**Hydroquinone**

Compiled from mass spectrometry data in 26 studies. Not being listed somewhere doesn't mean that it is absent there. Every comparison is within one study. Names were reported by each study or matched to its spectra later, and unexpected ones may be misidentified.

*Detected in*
  feces (Homo sapiens)  3 studies
  blood serum (Mus musculus)  3 studies
  urine (Homo sapiens)  2 studies
  liver (Mus musculus)  2 studies
  bulb (Allium sativum)  1 study
  inflorescence (Arabidopsis thaliana)  1 study
  leaf (Arabidopsis thaliana)  1 study
  root (Arabidopsis thaliana)  1 study
  cultured cells (Escherichia coli)  1 study
  fruit (Fragaria x ananassa)  1 study
  K562 cells (Homo sapiens)  1 study
  breast milk (Homo sapiens)  1 study
  blood serum (Homo sapiens)  1 study
  HEK293 cells (Homo sapiens)  1 study
  HEK293T cells (Homo sapiens)  1 study
  leaf (Lactuca sativa)  1 study
  fruit (Malus domestica)  1 study
  old leaf (Malus domestica)  1 study
  old leaf (Malus domestica x Pyrus communis)  1 study
  young leaf (Malus domestica x Pyrus communis)  1 study
  blood serum (Mus musculus with Bacteroides thetaiotaomicron with Collinsella aerofaciens with Eubacterium rectale with Parabacteroides distasonis with Edwardsiella tarda)  1 study
  blood serum (Mus musculus with Bacteroides thetaiotaomicron with Collinsella aerofaciens with Eubacterium rectale with Parabacteroides distasonis with Edwardsiella tarda with Clostridium sporogenes)  1 study
  blood serum (Mus musculus with Bacteroides thetaiotaomicron)  1 study
  blood serum (Mus musculus with Clostridium sporogenes)  1 study
  blood serum (Mus musculus with Anaerostipes sp.)  1 study
  blood serum (Mus musculus with Citrobacter portucalensis)  1 study
  heart (Mus musculus)  1 study
  kidney (Mus musculus)  1 study
  feces (Mus musculus)  1 study
  extensor digitorum longus muscle (Mus musculus)  1 study
  soleus muscle (Mus musculus)  1 study
  leaf (Ocimum basilicum)  1 study
  old leaf (Pyrus communis)  1 study
  young leaf (Pyrus communis)  1 study
  adult female worms (Schistosoma mansoni)  1 study
  fruit (Solanum lycopersicum)  1 study
  flag leaf (Triticum aestivum)  1 study
  feces (microbial community with Canis lupus familiaris)  1 study

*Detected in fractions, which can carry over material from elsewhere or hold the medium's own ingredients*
  HL-1 cells, culture medium (Mus musculus)  1 study

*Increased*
  conventional microbiota vs germ-free, in urine of adult male Swiss Webster mice: 1.8-fold (n=3)

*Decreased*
  high temperature vs control temperature, 10 days, in flag leaves of stay-green bread wheat genotype: 1.8-fold (n=6)

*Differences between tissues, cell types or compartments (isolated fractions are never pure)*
  young leaf vs old leaf, in Pyrus communis: 4.4-fold higher (n=3)